== Polar metabolites in human Ewing sarcoma cell lines (HILIC LC-MS) ==

Ewing sarcoma is a bone and soft-tissue cancer of children and young adults driven by EWS-ETS fusion transcription factors. Cell lines of this type were cultured untreated in a range of media with fetal serum, washed and extracted with cold 80% methanol, and polar metabolites were quantified by targeted HILIC LC-MS on a triple-quadrupole instrument in positive mode. Each replicate is a separate line.

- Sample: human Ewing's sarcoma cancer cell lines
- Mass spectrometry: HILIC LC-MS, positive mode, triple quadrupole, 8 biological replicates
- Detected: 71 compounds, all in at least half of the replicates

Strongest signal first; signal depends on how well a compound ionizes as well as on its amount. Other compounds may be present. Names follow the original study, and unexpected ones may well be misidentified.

1. Proline
2. Phenylalanine
3. Isoleucine
4. Leucine
5. Creatine
6. Glutamine
7. Betaine
8. Choline
9. CAR 2:0
10. Glutamic acid
11. Histidine
12. Thiamine
13. Lysine
14. Arginine
15. Valine
16. CAR 3:0
17. Putrescine
18. Carnitine
19. Gamma-butyrobetaine
20. Glycerophosphocholine
21. Butyrylcarnitine or Isobutyrylcarnitine
22. Creatinine
23. Tryptophan
24. Pyroglutamic acid
25. Threonine
26. Valerylcarnitine or Isovalerylcarnitine or 2-Methylbutyroylcarnitine
27. Ornithine
28. Hydroxyproline
29. Nicotinamide
30. Taurine
31. Methionine
32. Alanine
33. Tyrosine
34. Symmetric dimethylarginine or Asymmetric dimethylarginine
35. Asparagine
36. Aspartic acid
37. Serine
38. Allantoin
39. Carnosine
40. GABA
41. Dimethylglycine
42. 1-Methylnicotinamide
43. 2'-Deoxycytidine
44. Methionine sulfoxide
45. beta-Alanine
46. Citrulline
47. Glycine
48. Adenosine
49. NMMA
50. CAR 3:0;DC
51. Thymidine
52. 2'-Deoxyadenosine
53. CAR 16:0
54. N-Carbamoyl-beta-alanine
55. Kynurenic acid
56. Xanthosine
57. CAR 6:0
58. Homocysteine
59. CAR 18:1
60. Sarcosine
61. S-Adenosylhomocysteine
62. CAR 14:0
63. Hexose
64. CAR 18:0
65. Acetylglycine
66. Anserine
67. Serotonin
68. Heptanoylcarnitine
69. CAR 12:0
70. 5-Hydroxyindoleacetic acid
71. CAR 20:4

After proline, the essential amino acids phenylalanine, isoleucine and leucine give the highest signals, ahead of creatine, glutamine and betaine. The lines were grown in six different media, which shapes intracellular amino acid levels.